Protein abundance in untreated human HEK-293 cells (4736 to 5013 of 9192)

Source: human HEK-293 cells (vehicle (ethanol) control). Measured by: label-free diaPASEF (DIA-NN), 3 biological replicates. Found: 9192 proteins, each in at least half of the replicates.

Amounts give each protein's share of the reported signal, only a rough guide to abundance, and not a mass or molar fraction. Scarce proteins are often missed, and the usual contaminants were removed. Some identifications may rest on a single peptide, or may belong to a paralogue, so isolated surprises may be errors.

4736. Transmembrane protein 87A (TMEM87A); 31 ppm
4737. SH3 and PX domain-containing protein 2B (SH3PXD2B); 31 ppm
4738. E3 ubiquitin-protein ligase UHRF2 (UHRF2); 31 ppm
4739. Endonuclease G, mitochondrial (ENDOG); 31 ppm
4740. Diphthine methyltransferase (DPH7); 31 ppm
4741. Lon protease homolog 2, peroxisomal (LONP2); 31 ppm
4742. UPF0461 protein C5orf24 (C5orf24); 31 ppm
4743. E3 SUMO-protein ligase NSE2 (NSMCE2); 31 ppm
4744. Multiple PDZ domain protein (MPDZ); 31 ppm
4745. 5'-AMP-activated protein kinase subunit beta-2 (PRKAB2); 31 ppm
4746. Ubiquitin-conjugating enzyme E2 G2 (UBE2G2); 31 ppm
4747. Cytochrome c oxidase subunit 3 (MT-CO3); 31 ppm
4748. E3 ubiquitin-protein ligase RNF169 (RNF169); 31 ppm
4749. Probable RNA-binding protein EIF1AD (EIF1AD); 31 ppm
4750. Mediator of RNA polymerase II transcription subunit 20 (MED20); 31 ppm
4751. Protein LSM14 homolog B (LSM14B); 31 ppm
4752. Ankyrin repeat domain-containing protein SOWAHC (SOWAHC); 31 ppm
4753. Dedicator of cytokinesis protein 6 (DOCK6); 31 ppm
4754. Sperm-associated antigen 1 (SPAG1); 31 ppm
4755. Arrestin-C (ARR3); 31 ppm
4756. Scavenger receptor class B member 1 (SCARB1); 31 ppm
4757. Probable aminopeptidase NPEPL1 (NPEPL1); 31 ppm
4758. Cingulin (CGN); 31 ppm
4759. Splicing factor ESS-2 homolog (ESS2); 31 ppm
4760. Nestin (NES); 31 ppm
4761. Epidermal growth factor receptor kinase substrate 8 (EPS8); 31 ppm
4762. CDK5 regulatory subunit-associated protein 2 (CDK5RAP2); 31 ppm
4763. Protein FAM107B (FAM107B); 31 ppm
4764. Intraflagellar transport protein 46 homolog (IFT46); 31 ppm
4765. DNA topoisomerase 3-alpha (TOP3A); 31 ppm
4766. AP2-associated protein kinase 1 (AAK1); 31 ppm
4767. Semaphorin-4C (SEMA4C); 31 ppm
4768. Histone deacetylase 3 (HDAC3); 31 ppm
4769. Phosphatidate cytidylyltransferase 1 (CDS1); 31 ppm
4770. Ran-binding protein 10 (RANBP10); 30 ppm
4771. Phosphatidylinositol 5-phosphate 4-kinase type-2 alpha (PIP4K2A); 30 ppm
4772. Arf-GAP with SH3 domain, ANK repeat and PH domain-containing protein 1 (ASAP1); 30 ppm
4773. Caveolae-associated protein 1 (CAVIN1); 30 ppm
4774. Forkhead box protein J3 (FOXJ3); 30 ppm
4775. MORC family CW-type zinc finger protein 3 (MORC3); 30 ppm
4776. Transmembrane protein 161B (TMEM161B); 30 ppm
4777. 52 kDa repressor of the inhibitor of the protein kinase (THAP12); 30 ppm
4778. von Willebrand factor A domain-containing protein 8 (VWA8); 30 ppm
4779. F-box/WD repeat-containing protein 9 (FBXW9); 30 ppm
4780. Inhibitor of nuclear factor kappa-B kinase subunit beta (IKBKB); 30 ppm
4781. Ribosome quality control complex subunit TCF25 (TCF25); 30 ppm
4782. Type II inositol 1,4,5-trisphosphate 5-phosphatase (INPP5B); 30 ppm
4783. 55 kDa erythrocyte membrane protein (MPP1); 30 ppm
4784. N(6)-adenosine-methyltransferase non-catalytic subunit METTL14 (METTL14); 30 ppm
4785. DNA repair protein complementing XP-A cells (XPA); 30 ppm
4786. TBC1 domain family member 5 (TBC1D5); 30 ppm
4787. Tight junction protein 2 (TJP2); 30 ppm
4788. Acyl-CoA-binding domain-containing protein 7 (ACBD7); 30 ppm
4789. SOSS complex subunit C (INIP); 30 ppm
4790. Guided entry of tail-anchored proteins factor 1 (GET1); 30 ppm
4791. Homer protein homolog 1 (HOMER1); 30 ppm
4792. Protein phosphatase 1 regulatory subunit 12C (PPP1R12C); 30 ppm
4793. Cytochrome c oxidase assembly protein COX19 (COX19); 30 ppm
4794. Protein DENND6A (DENND6A); 30 ppm
4795. Protein KTI12 homolog (KTI12); 30 ppm
4796. Rho guanine nucleotide exchange factor 40 (ARHGEF40); 30 ppm
4797. Phosphorylase b kinase gamma catalytic chain, liver/testis isoform (PHKG2); 30 ppm
4798. COMM domain-containing protein 5 (COMMD5); 30 ppm
4799. Abasic site processing protein HMCES (HMCES); 30 ppm
4800. Uridine-cytidine kinase 1 (UCK1); 30 ppm
4801. Solute carrier family 12 member 9 (SLC12A9); 30 ppm
4802. Interferon-induced transmembrane protein 3 (IFITM3); 30 ppm
4803. TLE family member 5 (TLE5); 30 ppm
4804. Breast cancer metastasis-suppressor 1-like protein (BRMS1L); 30 ppm
4805. Protein phosphatase 1E (PPM1E); 30 ppm
4806. Progesterone-induced-blocking factor 1 (PIBF1); 30 ppm
4807. Centrosomal protein of 55 kDa (CEP55); 30 ppm
4808. Programmed cell death protein 2 (PDCD2); 30 ppm
4809. Tetraspanin-3 (TSPAN3); 30 ppm
4810. Unconventional myosin-XIX (MYO19); 30 ppm
4811. LIM domain-containing protein 1 (LIMD1); 30 ppm
4812. Mediator of RNA polymerase II transcription subunit 9 (MED9); 30 ppm
4813. Late secretory pathway protein AVL9 homolog (AVL9); 30 ppm
4814. Cx9C motif-containing protein 4 (CMC4); 30 ppm
4815. 1-acyl-sn-glycerol-3-phosphate acyltransferase alpha (AGPAT1); 30 ppm
4816. Mitogen-activated protein kinase kinase kinase 2 (MAP3K2); 30 ppm
4817. Neurogranin (NRGN); 30 ppm
4818. Transmembrane protein 242 (TMEM242); 30 ppm
4819. Vacuolar protein sorting-associated protein 52 homolog (VPS52); 30 ppm
4820. Centrosomal protein of 85 kDa (CEP85); 30 ppm
4821. Centrin-3 (CETN3); 30 ppm
4822. Syntaxin-18 (STX18); 30 ppm
4823. Germinal-center associated nuclear protein (MCM3AP); 30 ppm
4824. Selenoprotein N (SELENON); 30 ppm
4825. Calmegin (CLGN); 30 ppm
4826. Latexin (LXN); 30 ppm
4827. Cell death regulator Aven (AVEN); 30 ppm
4828. MAGUK p55 subfamily member 7 (MPP7); 30 ppm
4829. Lysophospholipid acyltransferase 5 (LPCAT3); 30 ppm
4830. 12S rRNA N(4)-cytidine methyltransferase METTL15 (METTL15); 30 ppm
4831. Helicase ARIP4 (RAD54L2); 30 ppm
4832. Proton-coupled zinc antiporter SLC30A1 (SLC30A1); 30 ppm
4833. RNA-binding protein 7 (RBM7); 30 ppm
4834. Ceramide synthase 1 (CERS1); 30 ppm
4835. Zinc finger protein 614 (ZNF614); 30 ppm
4836. Dystonin (DST); 30 ppm
4837. Zinc finger protein 512B (ZNF512B); 30 ppm
4838. Refilin-B (RFLNB); 30 ppm
4839. Zinc finger SWIM domain-containing protein 8 (ZSWIM8); 30 ppm
4840. 40S small subunit processome assembly factor 1 (FSAF1); 30 ppm
4841. Leydig cell tumor 10 kDa protein homolog (C19orf53); 30 ppm
4842. Integrin alpha-V (ITGAV); 30 ppm
4843. Beta-1,3-glucosyltransferase (B3GLCT); 30 ppm
4844. Integrator complex subunit 12 (INTS12); 30 ppm
4845. Progranulin (GRN); 30 ppm
4846. Transcription factor AP-4 (TFAP4); 30 ppm
4847. D-glucuronyl C5-epimerase (GLCE); 30 ppm
4848. Prenylated Rab acceptor protein 1 (RABAC1); 30 ppm
4849. Casein kinase I isoform gamma-3 (CSNK1G3); 30 ppm
4850. Tudor and KH domain-containing protein (TDRKH); 30 ppm
4851. MAP kinase-activated protein kinase 3 (MAPKAPK3); 30 ppm
4852. Choline transporter-like protein 2 (SLC44A2); 30 ppm
4853. WD repeat-containing protein 7 (WDR7); 30 ppm
4854. Transcriptional coactivator YAP1 (YAP1); 30 ppm
4855. LIM and calponin homology domains-containing protein 1 (LIMCH1); 30 ppm
4856. DNA-directed RNA polymerase III subunit RPC5 (POLR3E); 30 ppm
4857. Ribonucleoside-diphosphate reductase subunit M2 B (RRM2B); 30 ppm
4858. Four and a half LIM domains protein 3 (FHL3); 30 ppm
4859. Up-regulator of cell proliferation (URGCP); 30 ppm
4860. MSL complex subunit 3 (MSL3); 30 ppm
4861. Alpha-ketoglutarate-dependent dioxygenase alkB homolog 3 (ALKBH3); 30 ppm
4862. Guanine nucleotide exchange factor C9orf72 (C9orf72); 29 ppm
4863. Mitochondrial ribonuclease P catalytic subunit (PRORP); 29 ppm
4864. E3 ubiquitin-protein ligase UBR1 (UBR1); 29 ppm
4865. Endoribonuclease YbeY (YBEY); 29 ppm
4866. Adenosylhomocysteinase 3 (AHCYL2); 29 ppm
4867. Autophagy-related protein 9A (ATG9A); 29 ppm
4868. Ras GTPase-activating-like protein IQGAP3 (IQGAP3); 29 ppm
4869. Beta-arrestin-1 (ARRB1); 29 ppm
4870. Choline transporter-like protein 1 (SLC44A1); 29 ppm
4871. ATP synthase mitochondrial F1 complex assembly factor 2 (ATPAF2); 29 ppm
4872. Homeobox protein SIX4 (SIX4); 29 ppm
4873. C-myc promoter-binding protein (DENND4A); 29 ppm
4874. Zinc finger protein 267 (ZNF267); 29 ppm
4875. Kinesin-like protein KIF1B (KIF1B); 29 ppm
4876. Oxysterol-binding protein-related protein 2 (OSBPL2); 29 ppm
4877. Ras-related protein Rab-28 (RAB28); 29 ppm
4878. Nuclear speckle splicing regulatory protein 1 (NSRP1); 29 ppm
4879. eIF-2-alpha kinase GCN2 (EIF2AK4); 29 ppm
4880. Protein diaphanous homolog 2 (DIAPH2); 29 ppm
4881. Junctional adhesion molecule C (JAM3); 29 ppm
4882. DNA repair protein XRCC3 (XRCC3); 29 ppm
4883. DDB1- and CUL4-associated factor 15 (DCAF15); 29 ppm
4884. Ubiquitin carboxyl-terminal hydrolase 19 (USP19); 29 ppm
4885. E3 ubiquitin-protein ligase makorin-1 (MKRN1); 29 ppm
4886. G protein-coupled receptor kinase 6 (GRK6); 29 ppm
4887. Atlastin-1 (ATL1); 29 ppm
4888. Nucleolar MIF4G domain-containing protein 1 (NOM1); 29 ppm
4889. Myotubularin-related protein 9 (MTMR9); 29 ppm
4890. SKA complex subunit 1 (SKA1); 29 ppm
4891. Short coiled-coil protein (SCOC); 29 ppm
4892. mRNA decay activator protein ZFP36L2 (ZFP36L2); 29 ppm
4893. Lysine-rich nucleolar protein 1 (KNOP1); 29 ppm
4894. Volume-regulated anion channel subunit LRRC8C (LRRC8C); 29 ppm
4895. Thioredoxin-related transmembrane protein 4 (TMX4); 29 ppm
4896. FERM, ARHGEF and pleckstrin domain-containing protein 1 (FARP1); 29 ppm
4897. Protein disulfide isomerase CRELD2 (CRELD2); 29 ppm
4898. Spermatogenesis-associated serine-rich protein 2 (SPATS2); 29 ppm
4899. Apoptotic protease-activating factor 1 (APAF1); 29 ppm
4900. Mucosa-associated lymphoid tissue lymphoma translocation protein 1 (MALT1); 29 ppm
4901. DnaJ homolog subfamily B member 4 (DNAJB4); 29 ppm
4902. Protein FAM133B (FAM133B); 29 ppm
4903. TBC1 domain family member 7 (TBC1D7); 29 ppm
4904. DNA polymerase subunit gamma-1 (POLG); 29 ppm
4905. Focadhesin (FOCAD); 29 ppm
4906. Legumain (LGMN); 29 ppm
4907. DNA repair protein RAD51 homolog 3 (RAD51C); 29 ppm
4908. Interleukin-1 receptor-associated kinase 1 (IRAK1); 29 ppm
4909. tRNA-splicing endonuclease subunit Sen34 (TSEN34); 29 ppm
4910. Transcription factor Jun (JUN); 29 ppm
4911. Large ribosomal subunit protein uL18m (MRPL18); 29 ppm
4912. ATP-dependent RNA helicase DDX55 (DDX55); 29 ppm
4913. Actin maturation protease (ACTMAP); 29 ppm
4914. RecQ-mediated genome instability protein 2 (RMI2); 29 ppm
4915. Leucine-rich repeat-containing protein 1 (LRRC1); 29 ppm
4916. Carnosine N-methyltransferase (CARNMT1); 29 ppm
4917. UDP-N-acetylglucosamine--dolichyl-phosphate N-acetylglucosaminephosphotransferase (DPAGT1); 29 ppm
4918. Gap junction alpha-1 protein (GJA1); 29 ppm
4919. Retinitis pigmentosa 9 protein (RP9); 29 ppm
4920. Nucleotide sugar transporter SLC35B4 (SLC35B4); 29 ppm
4921. [F-actin]-monooxygenase MICAL3 (MICAL3); 29 ppm
4922. WD repeat and coiled-coil-containing protein (WDCP); 29 ppm
4923. SPRY domain-containing protein 7 (SPRYD7); 29 ppm
4924. 3'-5' exoribonuclease 1 (ERI1); 29 ppm
4925. Inactive tyrosine-protein kinase 7 (PTK7); 29 ppm
4926. Rapamycin-insensitive companion of mTOR (RICTOR); 29 ppm
4927. RAD50-interacting protein 1 (RINT1); 29 ppm
4928. Coiled-coil domain-containing protein 85C (CCDC85C); 29 ppm
4929. Myeloid-associated differentiation marker (MYADM); 29 ppm
4930. Neuronal-specific septin-3 (SEPTIN3); 29 ppm
4931. Adhesion G protein-coupled receptor E5 (ADGRE5); 29 ppm
4932. N-acetylglucosamine-6-phosphate deacetylase (AMDHD2); 29 ppm
4933. Bcl2-associated agonist of cell death (BAD); 29 ppm
4934. Serine/threonine-protein kinase 38-like (STK38L); 29 ppm
4935. Kinesin-like protein KIF14 (KIF14); 29 ppm
4936. Toll-interacting protein (TOLLIP); 29 ppm
4937. Homeobox protein Nkx-2.4 (NKX2-4); 29 ppm
4938. Conserved oligomeric Golgi complex subunit 1 (COG1); 29 ppm
4939. Terminal uridylyltransferase 7 (TUT7); 29 ppm
4940. E3 ubiquitin-protein ligase ZFP91 (ZFP91); 29 ppm
4941. Cystathionine gamma-lyase (CTH); 29 ppm
4942. Neurogenic locus notch homolog protein 2 (NOTCH2); 29 ppm
4943. E3 ubiquitin-protein ligase TRIM65 (TRIM65); 29 ppm
4944. Synaptotagmin-like protein 4 (SYTL4); 29 ppm
4945. GPALPP motifs-containing protein 1 (GPALPP1); 29 ppm
4946. Caspase-8 (CASP8); 29 ppm
4947. Ribonuclease 3 (DROSHA); 29 ppm
4948. Dedicator of cytokinesis protein 11 (DOCK11); 29 ppm
4949. Protein bicaudal D homolog 2 (BICD2); 29 ppm
4950. Tetratricopeptide repeat protein 39C (TTC39C); 29 ppm
4951. Bisphosphoglycerate mutase (BPGM); 29 ppm
4952. Oxysterol-binding protein-related protein 1 (OSBPL1A); 29 ppm
4953. Glutathione hydrolase 7 (GGT7); 29 ppm
4954. Nephrin (NPHS1); 29 ppm
4955. Transcription elongation factor, mitochondrial (TEFM); 29 ppm
4956. StAR-related lipid transfer protein 7, mitochondrial (STARD7); 29 ppm
4957. Cytochrome c oxidase assembly protein COX11, mitochondrial (COX11); 29 ppm
4958. DNA repair endonuclease XPF (ERCC4); 29 ppm
4959. Protein OS-9 (OS9); 29 ppm
4960. Rho GTPase-activating protein 18 (ARHGAP18); 29 ppm
4961. Importin subunit alpha-6 (KPNA5); 29 ppm
4962. B-cell lymphoma/leukemia 10 (BCL10); 29 ppm
4963. PRKCA-binding protein (PICK1); 29 ppm
4964. Myotubularin-related protein 12 (MTMR12); 29 ppm
4965. Exostosin-2 (EXT2); 29 ppm
4966. BLOC-1-related complex subunit 7 (BORCS7); 29 ppm
4967. Tyrosine-protein kinase ABL1 (ABL1); 29 ppm
4968. Zinc finger CCHC domain-containing protein 10 (ZCCHC10); 29 ppm
4969. ER membrane protein complex subunit 10 (EMC10); 29 ppm
4970. Kinetochore-associated protein NSL1 homolog (NSL1); 28 ppm
4971. GTPase Era, mitochondrial (ERAL1); 28 ppm
4972. Transcription initiation factor IIA subunit 2 (GTF2A2); 28 ppm
4973. Ubiquitin thioesterase OTU1 (YOD1); 28 ppm
4974. Nuclear receptor corepressor 1 (NCOR1); 28 ppm
4975. Heterogeneous nuclear ribonucleoprotein A1-like 2 (HNRNPA1L2); 28 ppm
4976. Menin (MEN1); 28 ppm
4977. Retinoic acid receptor RXR-alpha (RXRA); 28 ppm
4978. CDKN2AIP N-terminal-like protein (CDKN2AIPNL); 28 ppm
4979. Glycerol-3-phosphate acyltransferase 4 (GPAT4); 28 ppm
4980. FYVE and coiled-coil domain-containing protein 1 (FYCO1); 28 ppm
4981. Mediator of RNA polymerase II transcription subunit 6 (MED6); 28 ppm
4982. Snurportin-1 (SNUPN); 28 ppm
4983. Polyamine-transporting ATPase 13A3 (ATP13A3); 28 ppm
4984. Autophagy protein 5 (ATG5); 28 ppm
4985. Group XIIA secretory phospholipase A2 (PLA2G12A); 28 ppm
4986. Phospholysine phosphohistidine inorganic pyrophosphate phosphatase (LHPP); 28 ppm
4987. Mitogen-activated protein kinase 12 (MAPK12); 28 ppm
4988. Anoctamin-6 (ANO6); 28 ppm
4989. Epidermal growth factor receptor kinase substrate 8-like protein 2 (EPS8L2); 28 ppm
4990. DNA-binding protein REPIN1 (REPIN1); 28 ppm
4991. Vacuolar protein sorting-associated protein 11 homolog (VPS11); 28 ppm
4992. X-linked retinitis pigmentosa GTPase regulator (RPGR); 28 ppm
4993. DNA repair protein complementing XP-C cells (XPC); 28 ppm
4994. Baculoviral IAP repeat-containing protein 5 (BIRC5); 28 ppm
4995. Protein IMPACT (IMPACT); 28 ppm
4996. Charged multivesicular body protein 7 (CHMP7); 28 ppm
4997. Polyisoprenoid diphosphate/phosphate phosphohydrolase PLPP6 (PLPP6); 28 ppm
4998. Lymphocyte function-associated antigen 3 (CD58); 28 ppm
4999. TRIO and F-actin-binding protein (TRIOBP); 28 ppm
5000. Mediator of RNA polymerase II transcription subunit 12 (MED12); 28 ppm
5001. Sperm surface protein Sp17 (SPA17); 28 ppm
5002. Beta-glucuronidase (GUSB); 28 ppm
5003. Nucleotide exchange factor SIL1 (SIL1); 28 ppm
5004. Protein O-glucosyltransferase 1 (POGLUT1); 28 ppm
5005. Alpha-ketoglutarate-dependent dioxygenase alkB homolog 4 (ALKBH4); 28 ppm
5006. Endoplasmic reticulum aminopeptidase 1 (ERAP1); 28 ppm
5007. Heme A synthase COX15 (COX15); 28 ppm
5008. E3 ubiquitin-protein ligase MIB1 (MIB1); 28 ppm
5009. Dihydropyrimidine dehydrogenase [NADP(+)] (DPYD); 28 ppm
5010. Histone H1.1 (H1-1); 28 ppm
5011. Filamin-binding LIM protein 1 (FBLIM1); 28 ppm
5012. UPF0598 protein C8orf82 (C8orf82); 28 ppm
5013. Ubiquitin carboxyl-terminal hydrolase 3 (USP3); 28 ppm